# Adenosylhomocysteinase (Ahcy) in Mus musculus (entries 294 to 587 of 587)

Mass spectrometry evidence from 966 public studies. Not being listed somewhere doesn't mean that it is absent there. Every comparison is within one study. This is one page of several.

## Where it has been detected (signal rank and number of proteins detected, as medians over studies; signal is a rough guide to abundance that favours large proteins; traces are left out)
- metaphase II oocytes [no. 370 of 1600 (1 study)]
- osteoclasts [no. 540 of 3400 (1 study)]
- mast cells [no. 750 of 6600 (1 study)]
- femur [no. 570 of 3700 (2 studies, 560 to 570)]
- corpus callosum [no. 670 of 5100 (2 studies, 530 to 800)]
- intestinal juice [no. 180 of 360 (1 study)]
- left ventricle [no. 640 of 4600 (7 studies, 200 to 1400)]
- striatum [no. 650 of 4700 (11 studies, middle half 460 to 740)]
- heart left ventricle [no. 480 of 2500 (8 studies, middle half 410 to 680)]
- cerebellum [no. 560 of 3400 (13 studies, middle half 500 to 620)]
- cerebral cortex [no. 650 of 4400 (16 studies, middle half 560 to 840)]
- cardiomyocytes [no. 610 of 3900 (2 studies, 470 to 760)]
- brain [no. 650 of 4400 (43 studies, middle half 520 to 810)]
- lacrimal gland [no. 380 of 1500 (1 study)]
- adipose tissue [no. 810 of 6500 (1 study)]
- caudate putamen [no. 390 of 1500 (1 study)]
- circle of Willis [no. 650 of 4000 (1 study)]
- aortic root [no. 510 of 2400 (1 study)]
- brown adipose tissue [no. 680 of 4300 (11 studies, middle half 510 to 730)]
- ascites [no. 400 of 1500 (2 studies, 310 to 480)]
- hippocampus [no. 660 of 4100 (47 studies, middle half 580 to 800)]
- heart [no. 600 of 3300 (35 studies, middle half 530 to 770)]
- bronchoalveolar lavage fluid [no. 450 of 1900 (2 studies, 310 to 590)]
- synovial fluid [no. 460 of 2000 (1 study)]
- brainstem [no. 740 of 5000 (2 studies, 730 to 760)]
- nucleus accumbens [no. 440 of 1700 (4 studies, 320 to 580)]
- cornea [no. 350 of 1000 (2 studies, 240 to 450)]
- tibialis anterior muscle [no. 490 of 1900 (4 studies, 400 to 520)]
- bone marrow-derived dendritic cells [no. 600 of 2900 (2 studies, 560 to 640)]
- 3T3-L1 adipocytes [no. 620 of 3000 (1 study)]
- tear fluid [no. 420 of 1300 (2 studies, 390 to 450)]
- ileum (Mus musculus with Schistosoma mansoni) [no. 380 of 1100 (1 study)]
- bone marrow-derived dendritic cells (Mus musculus with Murine coronavirus) [no. 600 of 2600 (1 study)]
- gonadal white adipocytes [no. 1000 of 7600 (1 study)]
- hippocampal neurons [no. 1000 of 7300 (2 studies, 920 to 1100)]
- dendritic cells [no. 280 of 560 (1 study)]
- saliva [no. 640 of 2700 (1 study)]
- cerebrospinal fluid [no. 540 of 1900 (4 studies, 390 to 590)]
- monocytic MDSCs [no. 540 of 1900 (1 study)]
- MH22a cells [no. 990 of 6300 (1 study)]
- middle cerebral artery [no. 410 of 1100 (1 study)]
- lung endothelial cells [no. 380 of 900 (1 study)]
- liver endothelial cells [no. 810 of 4100 (1 study)]
- frontal cortex [no. 870 of 4200 (3 studies, 260 to 1100)]
- Hoxb8-derived macrophages [no. 960 of 5100 (2 studies, 670 to 1300)]
- alveolar macrophages [no. 860 of 4000 (1 study)]
- triceps brachii muscle [no. 610 of 2000 (1 study)]
- superior mesenteric artery [no. 670 of 2400 (1 study)]
- urine [no. 350 of 640 (3 studies, 140 to 420)]
- cultured hippocampal neurons [no. 930 of 4400 (1 study)]
- skeletal muscle fibers [no. 610 of 1800 (1 study)]
- MIN6 cells [no. 1100 of 5600 (2 studies, 640 to 1500)]
- colon epithelium (Mus musculus with Citrobacter rodentium) [no. 1200 of 6300 (1 study)]
- small mesenteric artery [no. 480 of 1100 (1 study)]
- hippocampal slice culture [no. 620 of 1800 (1 study)]
- blood serum [no. 440 of 840 (3 studies, 350 to 620)]
- intestinal dendritic cells [no. 370 of 580 (1 study)]
- aortic arch [no. 680 of 1900 (2 studies, 500 to 870)]
- bone marrow-derived macrophages (Mus musculus with Mycobacterium avium) [no. 740 of 2100 (1 study)]
- cornea (Mus musculus with Homo sapiens) [no. 470 of 830 (1 study)]
- blood plasma [no. 510 of 960 (5 studies, 340 to 820)]
- tendon [no. 920 of 3000 (2 studies, 640 to 1200)]
- Purkinje cells [no. 880 of 2600 (1 study)]
- dentate gyrus granule cell layer [no. 1100 of 3700 (1 study)]
- intestinal crypts [no. 1100 of 3800 (2 studies, 1000 to 1100)]
- cerebral microvessels [no. 840 of 2300 (1 study)]
- medial prefrontal cortex [no. 860 of 2400 (1 study)]
- liver-recruited macrophages [no. 1200 of 4600 (1 study)]
- motor cortex [no. 840 of 2100 (1 study)]
- mixed forebrain culture [no. 1100 of 3300 (1 study)]
- heart endothelial cells [no. 570 of 820 (1 study)]
- hippocampal CA pyramidal cell layer [no. 1200 of 3800 (1 study)]
- gastric epithelial cells [no. 1300 of 4400 (1 study)]
- pulmonary artery smooth muscle cells [no. 1100 of 2200 (1 study)]
- dentate gyrus [no. 1700 of 3800 (2 studies, 660 to 2700)]
- hippocampal graft (Homo sapiens with Mus musculus) [no. 4900 of 7600 (1 study)]

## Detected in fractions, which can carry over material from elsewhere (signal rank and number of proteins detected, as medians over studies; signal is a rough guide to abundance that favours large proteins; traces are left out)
- liver, extracellular vesicles [no. 7 of 1400 (1 study)]
- liver, cytoplasm [no. 16 of 6600 (1 study)]
- liver, nuclear extract [no. 17 of 6500 (1 study)]
- liver, post-nuclear supernatant [no. 16 of 3800 (1 study)]
- hepatocytes, culture medium [no. 17 of 1400 (1 study)]
- small intestine, extracellular vesicles [no. 17 of 900 (1 study)]
- liver, membranes [no. 38 of 3500 (1 study)]
- cultured cancer cell lines, extracellular vesicles [no. 30 of 1400 (1 study)]
- B16-F1 cells, extracellular vesicles [no. 42 of 1500 (1 study)]
- MIN6 cells, extracellular vesicles [no. 38 of 1100 (1 study)]
- C2C12 cells, extracellular vesicles [no. 28 of 540 (1 study)]
- retina outer nuclear layer, outer nuclear layer [no. 77 of 3200 (1 study)]
- MH-S cells, extracellular vesicles [no. 95 of 4300 (1 study)]
- primary hepatocytes, culture medium [no. 79 of 2900 (1 study)]
- B16-F1R2 cells, extracellular vesicles [no. 62 of 1500 (1 study)]
- C2C12 cells, cytoplasm [no. 130 of 6900 (1 study)]
- embryonic stem cells, cytosol [no. 94 of 3300 (1 study)]
- stem cells, chromatin [no. 110 of 4300 (1 study)]
- early differentiated embryonic stem cells, chromatin [no. 120 of 4200 (1 study)]
- liver, ribosomes [no. 34 of 280 (1 study)]
- SCLC cells, extracellular vesicles [no. 110 of 2300 (1 study)]
- bone marrow, cytoplasm [no. 190 of 7300 (1 study)]
- TKE2 cells, extracellular vesicles [no. 78 of 1200 (1 study)]
- B16-F10 cells, extracellular vesicles [no. 92 of 1500 (1 study)]
- mouse embryonic fibroblasts, extracellular vesicles [no. 40 of 280 (1 study)]
- epiblast stem cells, chromatin [no. 160 of 4000 (1 study)]
- gastrocnemius muscle, soluble fraction [no. 170 of 4300 (1 study)]
- hepatic stellate cells, cytosol [no. 140 of 3100 (1 study)]
- embryonic fibroblasts, cytoplasm [no. 120 of 2000 (1 study)]
- retina photoreceptor segments, photoreceptor segments [no. 150 of 3000 (1 study)]
- embryonic stem cells, nucleus [no. 180 of 4200 (1 study)]
- brain microvessels, microvascular fragments [no. 260 of 9100 (1 study)]
- liver, extracellular matrix [no. 150 of 2800 (1 study)]
- mesothelial cells, cytosol [no. 180 of 4200 (1 study)]
- T cells, extracellular vesicles [no. 74 of 620 (1 study)]
- cortical cultures, culture medium (Mus musculus with Human alphaherpesvirus 1) [no. 150 of 2600 (1 study)]
- pancreatic cancer cells, culture medium [no. 160 of 2800 (1 study)]
- bone marrow neutrophils, neutrophil extracellular traps (Mus musculus with SFTS virus) [no. 200 of 4200 (1 study)]
- small intestinal epithelial cells, cytosol [no. 220 of 4900 (1 study)]
- Renca cells, extracellular vesicles [no. 98 of 840 (1 study)]
- primary myoblasts, cytoplasm [no. 220 of 3800 (1 study)]
- bone marrow-derived macrophages, extracellular vesicles [no. 100 of 830 (1 study)]
- liver, nucleus [no. 190 of 2800 (1 study)]
- cortical cultures, culture medium [no. 180 of 2500 (1 study)]
- iKras PDAC cells, OOPS organic phase [no. 190 of 2600 (1 study)]
- embryonic stem cells, chromatin [no. 230 of 3500 (3 studies, 110 to 240)]
- primary hepatocytes, insoluble fraction [no. 190 of 2200 (1 study)]
- kidney, nuclear extract [no. 350 of 7200 (1 study)]
- 9091 pancreatic cancer cells, culture medium [no. 220 of 2700 (1 study)]
- MC3T3-E1 osteoblasts, extracellular vesicles [no. 110 of 650 (1 study)]
- cancer-associated fibroblasts, culture medium [no. 260 of 3400 (1 study)]
- MC3T3-E1 cells, matrix vesicles [no. 180 of 1600 (1 study)]
- Melan-a cells, culture medium [no. 130 of 850 (1 study)]
- pancreas, soluble fraction [no. 290 of 4000 (1 study)]
- dental epithelium, cytoplasm [no. 130 of 790 (1 study)]
- testis, 80S ribosomes [no. 180 of 1400 (1 study)]
- bone marrow c-Kit+ cells, culture medium [no. 160 of 1000 (1 study)]
- bone marrow neutrophils, neutrophil extracellular traps [no. 330 of 4600 (1 study)]
- cytotoxic T cells, extracellular vesicles [no. 160 of 1100 (2 studies, 140 to 180)]
- 8661 pancreatic cancer cells, culture medium [no. 260 of 2600 (1 study)]
- Tm1 cells, culture medium [no. 150 of 940 (1 study)]
- MC38 cells, culture medium [no. 210 of 1800 (1 study)]
- 4T1 cells, extracellular vesicles [no. 170 of 1100 (1 study)]
- lung, nuclear extract [no. 460 of 7400 (1 study)]
- T-cell blasts, T-cell immunological synaptosomes [no. 310 of 3300 (1 study)]
- induced regulatory T cells, cell surface [no. 270 of 2400 (1 study)]
- heart left ventricle, soluble fraction [no. 360 of 3800 (1 study)]
- T-cell blasts, exosomes [no. 320 of 3100 (1 study)]
- mast cell intracellular traps, secretome [no. 120 of 440 (1 study)]
- hippocampus, cytosol [no. 520 of 7800 (1 study)]
- bone marrow-derived macrophages, culture medium [no. 210 of 1200 (1 study)]
- embryonic fibroblasts, culture medium [no. 300 of 2300 (2 studies, 230 to 380)]
- frontal cortex, synaptosomes [no. 350 of 3000 (1 study)]
- brain endothelial cells, extracellular vesicles [no. 450 of 4900 (1 study)]
- kidney, extracted fraction [no. 310 of 2300 (1 study)]
- cerebral cortex, cytosol [no. 600 of 8200 (1 study)]
- E0771 LM2 cells, plasma membrane [no. 390 of 3300 (1 study)]
- astrocytes, culture medium [no. 400 of 3400 (1 study)]
- dermal microvascular endothelial cells, extracellular vesicles [no. 400 of 3300 (1 study)]
- dental epithelium, nucleus [no. 320 of 2000 (1 study)]
- skeletal muscle, soluble fraction [no. 390 of 3100 (1 study)]
- skeletal muscle, cytosol [no. 280 of 1500 (1 study)]
- retina, membranes [no. 480 of 4200 (1 study)]
- lung, extracellular vesicles [no. 470 of 3600 (1 study)]
- reprogrammed hepatocytes, culture medium [no. 320 of 1700 (1 study)]
- embryonic fibroblasts, membranes [no. 480 of 3700 (1 study)]
- brain, extracellular vesicles [no. 460 of 2900 (2 studies, 410 to 500)]
- liver, mitochondria [no. 400 of 2200 (5 studies, 82 to 600)]
- hippocampus, soluble fraction [no. 330 of 1500 (1 study)]
- cortical neurons, membranes [no. 400 of 1900 (1 study)]
- brain and spinal cord, myelin [no. 620 of 4400 (1 study)]
- cerebral cortex, synaptoneurosomes [no. 890 of 8600 (1 study)]
- bone marrow, membranes [no. 900 of 8500 (1 study)]
- brain endothelial cells, culture medium [no. 460 of 2000 (1 study)]
- lung, soluble fraction [no. 460 of 1900 (1 study)]
- cortical neuron neurites, neurites [no. 710 of 4500 (1 study)]
- gonadal white adipocytes, culture medium [no. 920 of 6900 (1 study)]
- heart, decellularized extracellular matrix [no. 590 of 2600 (1 study)]
- brain, mitochondria [no. 540 of 1900 (1 study)]
- synaptosomes [no. 690 of 3000 (1 study)]
- brain, synaptoneurosomes [no. 840 of 4300 (1 study)]
- cortical neuron soma, soma [no. 980 of 5800 (1 study)]
- inferior colliculus, synaptosome-enriched P2 fraction [no. 880 of 4700 (1 study)]
- striatum, synaptosomes [no. 1100 of 7800 (1 study)]
- striatum, synaptic membranes [no. 650 of 2400 (1 study)]
- striatum synaptosomes, synaptosomes [no. 690 of 2500 (1 study)]
- neocortex, 80S ribosomes [no. 660 of 2200 (1 study)]
- heart, membranes [no. 980 of 4900 (1 study)]
- embryonic stem cells, nuclear extract [no. 740 of 2700 (1 study)]
- brain, membranes [no. 780 of 2800 (2 studies, 250 to 1300)]
- hepatic stellate cells, membranes [no. 910 of 3900 (1 study)]
- C2C12 cells, nucleus [no. 1200 of 5800 (1 study)]
- cerebral cortex, synaptosomes [no. 1300 of 6400 (2 studies)]
- brain, nucleus [no. 900 of 3100 (1 study)]
- brain, synaptic vesicles [no. 930 of 3100 (1 study)]
- brown adipose tissue, mitochondria [no. 1100 of 4300 (1 study)]
- hippocampus, synaptosomes [no. 1300 of 5000 (3 studies, 1000 to 1500)]
- mesothelial cells, membranes [no. 1500 of 6000 (1 study)]

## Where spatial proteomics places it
- cytosol [E14TG2a cells, RAW264.7 cells]

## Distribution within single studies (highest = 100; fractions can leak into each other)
- liver 100, kidney 34, lung 32, spleen 28, down to cerebellum 23
- liver 100, kidney 32, brain 11
- spleen 100, thymus 79, kidney 54, lung 23
- liver 100, kidney 19, brain 10
- liver 100, large intestine 37, kidney 32, skeletal muscle 27, down to small intestine 14
- sciatic nerve 100, dorsal root ganglion 64, paw skin 47, dorsal spinal cord 42
- fractions of neural stem cells: cytosol 100, whole 49, nucleus 5
- rod photoreceptors 100, cone photoreceptors 86, retina 35
- fractions of 4T1 cells: small extracellular vesicles 100, large extracellular vesicles 74, 2800 g pellet 43, blebbisomes 38, down to motile vesicles 28

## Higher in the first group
- blastocyst vs full-grown oocyte, in blastocysts from C57BL/6J female x PWK/PhJ male mice, cultured in vitro from 8-cell embryos vs full-grown oocytes of C57BL/6J female mice: 1.8x (n=2)
- Candida albicans infection vs naive, in wild-type mice, in blood plasma of C57BL/6J wild-type mice: 5.3x (n=6)
- yeast infection (72 h) vs naive, in wild-type mice, in blood plasma of 8-week-old C57BL/6J wild-type mice: 5.3x (n=6)
- 5 days after Trypanosoma brucei brucei infection vs before infection, in control Black mice, in blood plasma of C57BL/6 (Black) mice: 5.8x (n=4)
- 5 days after Trypanosoma brucei brucei infection vs before infection, in haptoglobin-knockout mice, in blood plasma of haptoglobin-knockout mice: 6x (n=4)
- 12 days after Trypanosoma brucei brucei infection vs before infection, in haptoglobin-knockout mice, in blood plasma of haptoglobin-knockout mice: 1.5x (n=3)
- AICAR (0.5 mM, 6 h) vs untreated, in conditioned serum-free medium of differentiated C2C12 myotubes: 1.8x (n=5)
- day 3 vs day 0 of reprogramming, CYLD-deficient, in mouse embryonic fibroblasts and early iPSC colonies during reprogramming with Yamanaka factors: 1.5x (n=3)
- 72 h vs 0 h, in mouse embryonic stem cell-derived gastruloids: 1.7x (n=3)
- 96 h vs 0 h, in mouse embryonic stem cell-derived gastruloids: 1.7x (n=3)
- differentiated (Wnt inhibition, IWP-2) vs crypt-like (Wnt stimulation, CHIR99021), in mini-gut organoids grown in Matrigel from mouse Lgr5+ intestinal stem cells: 1.5x (n=3)
- 4 weeks vs 1 week of age, in kidney of C57BL/6J mice: 2.6x (n=10)
- 4 weeks vs 1 week of age, in liver of C57BL/6J mice: 3.8x (n=10)
- p62 S351A knock-in vs p62 wild type, both with hepatocyte Atg7 knockout, in cytoplasmic fraction of livers from 3-month-old C57BL/6 mice: 1.5x
- p62 T352A knock-in vs p62 wild type, both with hepatocyte Atg7 knockout, in cytoplasmic fraction of livers from 3-month-old C57BL/6 mice: 1.9x
- APP NL-G-F knock-in vs wild type, 12 months old, in CD11b-positive microglia isolated from cerebrum of mice: 1.6x (n=3)
- Mfn2 knockout vs control, at 8 weeks, in YFP-high sorted Purkinje neurons of mice: 1.8x (n=3)
- IFN-γ activation vs resting, in phagosomes isolated from RAW264.7 mouse macrophages: 2.9x (n=3)
- NHWD870 (4 mg/kg, 3 weeks) vs untreated, in testis of six-week-old male C57 mice: 1.4x (n=3)

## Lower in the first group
- high-fat diet vs regular chow diet, 6 months, in aorta of Ldlr-deficient mice: 1.5x (n=4)
- LPS + IL-4 stimulation vs naive, in primary B cells from mouse lymph nodes, activated in culture: 1.9x (n=3)
- LPS and IL-4 (24 h) vs naive, in CD19+ B cells sorted from lymph nodes of adult C57BL/6 mice: 1.6x (n=3)
- anti-CD40 (40 h) vs naive, in B cells purified from lymph nodes of adult C57BL/6 mice: 1.6x (n=3)
- anti-CD40 + IL-4 (40 h) vs naive, in B cells purified from lymph nodes of adult C57BL/6 mice: 1.6x (n=3)
- anti-IgM (40 h) vs naive, in B cells purified from lymph nodes of adult C57BL/6 mice: 1.8x (n=3)
- anti-IgM + anti-CD40 (40 h) vs naive, in B cells purified from lymph nodes of adult C57BL/6 mice: 1.8x (n=3)
- anti-IgM + IL-4 (40 h) vs naive, in B cells purified from lymph nodes of adult C57BL/6 mice: 1.6x (n=3)
- wild-type C. rodentium-attached cells (6 dpi) vs uninfected, in EpCAM+ colonic epithelial cells sorted from distal colon of C57BL/6 mice: 2.5x (n=3)
- CRM12 C. rodentium-attached cells (6 dpi) vs uninfected, in EpCAM+ colonic epithelial cells sorted from distal colon of C57BL/6 mice: 2.4x (n=3)
- CYLD-deficient vs wild-type, day 3 of reprogramming, in mouse embryonic fibroblasts and early iPSC colonies during reprogramming with Yamanaka factors: 1.8x (n=3)
- CYLD-deficient vs wild-type, day 4 of reprogramming, in mouse embryonic fibroblasts and early iPSC colonies during reprogramming with Yamanaka factors: 1.7x (n=3)
- high-fat diet-induced obesity vs chow-fed control, in inguinal white adipose tissue of adult male C57BL/6J mice: 1.8x (n=5)
- wild-type Citrobacter rodentium infection vs uninfected, in intestinal epithelial cells isolated from the colon of mice: 1.4x (n=2)
- AEP knockout vs wild type, in kidney lysosomal fractions of mice: 2x (n=3)
- unilateral ureteral obstruction vs sham operation, in kidney of adult mice: 2.5x (n=5)
- Slc33a1 knockout with empty vector vs Slc33a1 cDNA add-back, in Slc33a1 knockout KPK mouse lung cancer cells: 1.3x (n=3)
- DEN-induced tumor vs saline-treated liver, in mitochondria isolated from liver of adult C3H/HeJ mice: 3.8x (n=8)
- DEN-induced tumor vs nontumor tissue of DEN-treated mice, in mitochondria isolated from liver of adult C3H/HeJ mice: 3.1x (n=9)
- hepatocyte-specific HyD-LIR-Venus expression (Alb-Cre) vs HyD-LIR flox/flox control without Cre, in livers of 5-week-old HyD-LIR flox/flox mice: 2.7x
- Apc/Smad4 intestinal cancer cachexia vs wild-type littermates, males, in liver of C57BL/6N-background mice: 1.4x (n=2)
- CCl4 vs olive oil control, in liver of male C57BL/6 mice: 1.6x (n=3)
- MYC-driven hepatocellular carcinoma (MYC on) vs normal liver (MYC off), in liver of LAP-tTA/tetO-MYC mice: 7.5x (n=9)
- hepatocyte Tsc1 knockout with RagA GTP vs wild type, in livers of adult female mice after 24 h fasting: 1.4x (n=4)
- advanced NASH (fibrotic) vs normal, in liver of mice: 1.6x (n=8)
- liver-specific Lonp1 knockout vs wild type, in liver of mice: 1.7x (n=3)
- hepatocyte-specific Atg7 knockout vs control, in cytoplasmic fraction of livers from 3-month-old C57BL/6 mice: 2.7x
- hepatocyte Atg7 knockout with p62 S351A vs control, in cytoplasmic fraction of livers from 3-month-old C57BL/6 mice: 1.8x
- osmotic stress (sucrose 450 mosm/L, 24 h) vs control medium, both Bpgm knockdown, in mouse embryonic fibroblast (MEF) cells: 1.5x (n=5)
- tirapazamine-resistant subline (kept in 5 µM tirapazamine) vs parental line, in mouse MH22a hepatoma cells: 1.5x (n=3)
- P0 vs E17, in neocortex lysate of CD-1 mice: 1.7x (n=3)
- rd10 retinal degeneration vs wild type, in retinas of young adult C57BL/6J mice raised in the dark until P28 then in cyclic light: 1.5x (n=6)
- activated (CD11a-positive) vs control (CD11a-negative) CD4+ T cells, in P2rx7 knockout mice, in flow-sorted splenic CD4+ T cells from Plasmodium chabaudi-infected mice at day 6 of infection: 1.6x (n=3)
- high-fat diet vs control diet, in subcutaneous white adipose tissue of adult male C57BL/6 mice: 1.6x (n=6)

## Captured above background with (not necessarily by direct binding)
- anti-mVenus IP of CPEB1-mVenus vs IgG control IP, in immunoprecipitates from mouse C2C12 myoblasts transfected with CPEB1-mVenus: quantified only in WT CPEB1 IP (n=2)
- anti-mVenus IP of CPEB1 (T171A, S177A)-mVenus vs IgG control IP, in immunoprecipitates from mouse C2C12 myoblasts transfected with CPEB1 (T171A, S177A)-mVenus: quantified only in Mutant CPEB1 IP (n=2)
- Aldh1l1-TurboID astrocyte pull-down vs no-TurboID control pull-down, in streptavidin pull-downs from cortex of adult mice: 2.3x (n=5)
- EdU pulse vs DMSO control, harvested immediately, in streptavidin pull-downs of EdU-labelled DNA-bound proteins from murine polyomavirus-infected C57 mouse embryonic fibroblasts: 2.6x (n=5)
- APEX2-CCNF biotinylation with biotin-phenol vs without biotin-phenol, in streptavidin pull-downs from mouse N2a cells stably expressing myc-APEX2-CCNF: quantified only in with biotin-phenol (n=3)

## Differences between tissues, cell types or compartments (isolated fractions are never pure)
- MoVes vs small EVs, in extracellular vesicles from mouse 4T1 breast cancer cells: 3.1x lower (n=3)
- MoVes vs large EVs, in extracellular vesicles from mouse 4T1 breast cancer cells: 3x lower (n=3)
- brain capillary fraction vs whole brain lysate, in Mus musculus: 3.3x lower (n=4)
- isolated brain endothelial cells vs full brain tissue, in Mus musculus: 1.6x higher (n=4)
- cerebellum vs hippocampus, males, in Mus musculus synaptic membranes: 1.5x higher (n=4)
- secretory progenitors and deep crypt secretory cells vs stem cells, in Mus musculus: 1.7x lower (n=3)
- GFP-positive interneurons vs GFP-negative cells, both sham, in Mus musculus: 1.5x lower (n=6)
- kidney vs liver, in Mus musculus ribosomes: 3x lower (n=4)
- kidney vs brain, in Mus musculus: 2.7x higher (n=2)
- kidney vs brain, in Mus musculus: 1.8x higher (n=2)
- kidney vs liver, ZT4, in Mus musculus nuclear extract: 11x lower (n=3)
- kidney vs liver, ZT7, in Mus musculus nuclear extract: 8.1x lower (n=3)
- liver vs kidney, in Mus musculus: 2.8x higher (n=4)
- liver vs brain, in Mus musculus: 8.8x higher (n=2)
- pericentric heterochromatin vs whole nuclei, liver, in Mus musculus liver: 56x lower (n=3)
- liver vs brain, in Mus musculus: 9.7x higher (n=2)
- lung vs kidney, in Mus musculus: 2.7x lower (n=3)
- lung vs liver, in Mus musculus membranes: 26x lower (n=3)
- lung vs liver, ZT7, in Mus musculus nuclear extract: 20x lower (n=3)
- lung vs liver, ZT10, in Mus musculus nuclear extract: 35x lower (n=3)
- nucleus vs whole cell input, in mouse neural stem cells: 9.4x lower (n=4)
- nucleus vs cytosol, in mouse neural stem cells: 19x lower (n=4)
- sorted mast cells vs total peritoneal exudate cells, in Mus musculus: 1.9x higher (n=6)
- outer nuclear layer vs photoreceptor segments, in control mice, in Mus musculus: 1.9x higher (n=6)
- epithelial cell-enriched fraction vs whole jejunum tissue, in Mus musculus: 1.5x lower (n=9)
- TIS vs parental cell lysate, in Mus musculus T-cell blasts: 2.1x lower (n=3)

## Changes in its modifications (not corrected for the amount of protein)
- K166 ubiquitination (K-GG remnant) (P50247): high-fat diet-induced obesity vs lean chow diet, in epididymal white adipose tissue of male C57BL/6J mice: 4.3x lower (n=3)
- S183 phosphorylation (P50247): long-acting glucagon analogue vs vehicle, chow diet, in liver of mice: 2.1x higher (n=4)
- S2 phosphorylation (P50247): long-acting glucagon analogue vs vehicle, chow diet, in liver of mice: 2.1x higher (n=4)
- Y193 phosphorylation (P50247): partial hepatectomy vs control, in liver of mice: 1.5x lower (n=7)
- Y193 phosphotyrosine (P50247): Fgfr2 lacking exon 18 vs full-length Fgfr2, in mouse NMuMG mammary epithelial cells stably expressing the indicated construct: 1.6x higher (n=3)